**Homo sapiens Amyloid protein-binding protein 2 (APPBP2)**

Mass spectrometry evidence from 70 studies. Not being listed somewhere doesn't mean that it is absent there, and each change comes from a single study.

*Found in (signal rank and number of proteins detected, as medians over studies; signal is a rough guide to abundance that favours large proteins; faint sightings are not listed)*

* HFFF2 cells (Homo sapiens with Human betaherpesvirus 5)	rank 2900 of 6800 (1 study)
* RCC4 cells	rank 3200 of 6300 (1 study)
* MCF-7 cells	rank 3600 of 7200 (11 studies, middle half 2900 to 4300)
* HFFF2 cells	rank 3500 of 6700 (1 study)
* fibroblasts (Homo sapiens with Human betaherpesvirus 5)	rank 3500 of 6900 (1 study)
* HFFF-TERT fibroblasts (Homo sapiens with Human betaherpesvirus 5)	rank 3400 of 6200 (1 study)
* MCF7 and T47D cells	rank 3900 of 7400 (1 study)
* U2OS cells	rank 3700 of 6600 (2 studies, 2800 to 4600)
* renal proximal tubular epithelial cells	rank 3600 of 6400 (1 study)
* HEK293T cells	rank 4100 of 7700 (2 studies, 3000 to 5200)
* renal proximal tubular epithelial cells (Homo sapiens with BK polyomavirus)	rank 3700 of 6400 (1 study)
* LM2 cells	rank 4000 of 7400 (1 study)
* SEM cells	rank 4200 of 8100 (1 study)
* kidney	rank 3800 of 6400 (1 study)
* MM.1S cells	rank 4400 of 8300 (1 study)
* MAST109 cells	rank 4600 of 8700 (1 study)
* fibroblasts	rank 4100 of 6800 (1 study)
* Hs 578T cells	rank 3800 of 5500 (1 study)
* HFFF-TERT fibroblasts (Homo sapiens with human cytomegalovirus)	rank 4500 of 7300 (1 study)
* lentoid bodies	rank 5000 of 8700 (1 study)
* Merkel cell carcinoma xenograft tumor (Homo sapiens with Mus musculus)	rank 5700 of 11000 (1 study)
* Jurkat cells	rank 4600 of 7000 (2 studies, 4000 to 5200)
* mesangial cells	rank 4500 of 6800 (1 study)
* MEL202 R625G-DEG cells	rank 5000 of 7900 (1 study)
* Mast97 cells	rank 5400 of 8700 (1 study)
* lymphoma cell lines	rank 5600 of 9100 (1 study)
* D283 Med cells	rank 5800 of 9600 (1 study)
* TT cells	rank 5400 of 8100 (1 study)
* kidney tubular epithelial cells	rank 5700 of 9200 (1 study)
* HEK293 cells	rank 5600 of 8700 (3 studies, 3300 to 6600)
* SH-SY5Y cells	rank 5700 of 9000 (2 studies, 5500 to 5900)
* mesenchymal stem cells	rank 5300 of 7500 (1 study)
* HMC3 cells	rank 5600 of 8200 (1 study)
* HCT116 cells	rank 5800 of 9000 (3 studies, 4300 to 6900)
* COR-L24 cells	rank 5800 of 8500 (1 study)
* Flp-In T-REx 293 cells	rank 5800 of 8300 (1 study)
* KCNR cells	rank 6000 of 8700 (1 study)
* 1321N1 cells	rank 7300 of 11000 (1 study)

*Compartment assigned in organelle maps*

* cytosol	HEK293 cells, SGBS preadipocytes
* cytosol, including cytoskeleton	HCC827 cells

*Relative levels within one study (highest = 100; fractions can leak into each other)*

* LCC2 cells 100, MCF7 cells 89, HCC1954 cells 43, HCC1937 cells 36, down to HCC1569 cells 29
* MCF7 cells 100, MDA-MB-157 cells 48, T47D cells 41, CAL-51 cells 41, down to SUM149PT cells 30
* MDA-MB-453 cells 100, MDA-MB-231 cells 66, HCC2157 cells 63, HCC1599 cells 59, down to SUM185PE cells 40
* MCF7 cells 100, NCI-H2030 cells 24, A431 cells 22, LPS141 cells 22, down to SK-MEL-147 cells 17

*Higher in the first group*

* EBV infection (2 days) vs uninfected, in primary B cells isolated from human peripheral blood and cultured: 1.9-fold (n=3)
* EBV infection (4 days) vs uninfected, in primary B cells isolated from human peripheral blood and cultured: 1.8-fold (n=3)
* cortical organoids (IDMA medium) vs undifferentiated iPSCs, in 10-week cortical organoids differentiated from human induced pluripotent stem cells vs human induced pluripotent stem cells (UCLiOO017-A-1 line): quantified only in IDMA organoid (n=3)
* covalent PIN1 inhibitor CL41 vs DMSO, in cultured human cells: 1.4-fold (n=2)
* covalent PIN1 inhibitor CL71 vs DMSO, in cultured human cells: 1.6-fold (n=2)
* MLN4924 (2 µM, 24 h) vs DMSO, in human HEK293T cells: 2.9-fold (n=3)
* MG132 (from 2 h after infection) vs no MG132, in vaccinia virus infection at 12 h, in human HFFF-TERT fibroblasts: 1.6-fold (n=3)
* 8 uM Bortezomib (4 h) vs untreated, senescent cells, in human IMR90 lung fibroblasts: 1.7-fold (n=4)
* day 1 vs day 0 of neuronal differentiation, in H9 human embryonic stem cells differentiating into induced neurons by NGN2 induction: 1.5-fold (n=2)
* day 2 vs day 0 of neuronal differentiation, in H9 human embryonic stem cells differentiating into induced neurons by NGN2 induction: 1.7-fold (n=2)
* day 4 vs day 0 of neuronal differentiation, in H9 human embryonic stem cells differentiating into induced neurons by NGN2 induction: 2.3-fold (n=2)
* day 6 vs day 0 of neuronal differentiation, in H9 human embryonic stem cells differentiating into induced neurons by NGN2 induction: 2.3-fold (n=2); this study has 3 more such comparisons
* triciribine (6 h) vs DMSO (6 h), in human KASUMI-10 acute lymphoblastic leukemia cells: 1.3-fold (n=4)
* FGF2 (24 h) vs control, in human MCF-7 breast cancer cells: 2.1-fold (n=3)
* FGF4 (24 h) vs control, in human MCF-7 breast cancer cells: 2.6-fold (n=3)
* RMC-7977 (168 h) vs DMSO, in human PANC-1 pancreatic cancer cells: 1.8-fold (n=3)
* 10 µM TBBPA vs DMSO (8 days), in in vitro differentiated human SGBS adipocytes: 1.8-fold (n=4)
* 1 nM R1881 for 28 h vs DMSO, in human VCaP prostate cancer cells after 2 days in hormone-deprived medium: 1.7-fold (n=3)

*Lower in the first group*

* 22Rv1 prostate cancer cells vs benign RWPE-1 cells, both in MEM, in human 22Rv1 prostate cancer cells vs human RWPE-1 benign prostate epithelial cells: 2.1-fold (n=3)
* FLAG-UPF3A overexpression vs wild type, in human HEK293 cells: quantified only in wild type (n=4)
* hypoxia (1% O2, 1 week) vs normoxia (21% O2), in human HEK293 wild-type cells: quantified only in Normoxia (n=3)
* MVA infection (12 h) vs mock-infected, in human HFFF-TERT telomerase-immortalised foreskin fibroblasts: 2.7-fold (n=2)
* tamoxifen-resistant (TAMR) vs parental, both serum-starved and unstimulated, in human MCF7 breast cancer cells: 2-fold (n=3)
* palbociclib (7 days) vs DMSO, in serum-containing medium, in human MDA-MB-231 breast cancer cells: 1.3-fold (n=2)
* PC3 prostate cancer cells vs benign RWPE-1 cells, both in MEM, in human PC3 prostate cancer cells vs human RWPE-1 benign prostate epithelial cells: 1.6-fold (n=3)
* day 18 vs day 0 of neuronal induction, 3D culture, in human ReNcell neural stem cells differentiated into neurons: 1.5-fold (n=2)
* MVA infection (12 h) vs mock-infected (12 h), in PMA-differentiated human THP-1 macrophages: 2-fold (n=2)
* MVA infection with cytosine arabinoside (12 h) vs mock-infected (12 h), in PMA-differentiated human THP-1 macrophages: 1.6-fold (n=2)
* reconditioning with whole blood vs decellularized, in tissue-engineered human veins: 1.4-fold (n=15)

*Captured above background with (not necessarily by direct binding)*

* 3xFLAG-AMBRA1 pull-down vs 3xFLAG alone, both with pevonedistat, in anti-FLAG pull-downs from human BT-12 atypical teratoid rhabdoid tumor cells: quantified only in BT12 AMBRA1 inhibitor (n=5)
* 3xFLAG-AMBRA1 pull-down vs 3xFLAG alone, both with pevonedistat, in anti-FLAG pull-downs from human BT-16 atypical teratoid rhabdoid tumor cells: quantified only in BT16 AMBRA1 inhibitor (n=5)
* 3xFLAG-AMBRA1 pull-down vs 3xFLAG alone, both with pevonedistat, in anti-FLAG pull-downs from human CHLA-266 atypical teratoid rhabdoid tumor cells: quantified only in CHLA266 AMBRA1 inhibitor (n=5)
* EGFP-MAST1 truncation mast27 pull-down vs EGFP alone, in GFP-Trap pull-downs from human HEK293 cells overexpressing EGFP-tagged constructs: quantified only in MAST1 trunc 27 (n=3)
* EGFP-MAST1 truncation mast116 pull-down vs EGFP alone, in GFP-Trap pull-downs from human HEK293 cells overexpressing EGFP-tagged constructs: quantified only in MAST1 trunc 116 (n=3)
* EGFP-MAST1 truncation mast168 pull-down vs EGFP alone, in GFP-Trap pull-downs from human HEK293 cells overexpressing EGFP-tagged constructs: quantified only in MAST1 trunc 168 (n=3)
* ubiquitin pull-down vs empty beads, in Strep-Tactin pull-downs from human HEK293T cell lysate: quantified only in ubiquitin (n=3)
* Strep-tagged ubiquitin pull-down vs empty beads, in Strep-Tactin pull-downs from human HEK293T whole cell extract: quantified only in Ub wild type (n=3)
* FLAG-STREP-Elongin-C/MYC-Elongin-B pull-down vs FLAG-STREP empty vector pull-down, in anti-FLAG/STREP affinity purifications from human HEK293T cells: quantified only in Elongin-C bait (n=3)

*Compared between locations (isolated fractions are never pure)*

* nucleus vs cytosol, resting cells, in Homo sapiens CD4+ T cells: 2.1-fold lower (n=3)
* membrane/organelle fraction vs cytosol, resting cells, in Homo sapiens CD4+ T cells: 1.9-fold lower (n=3)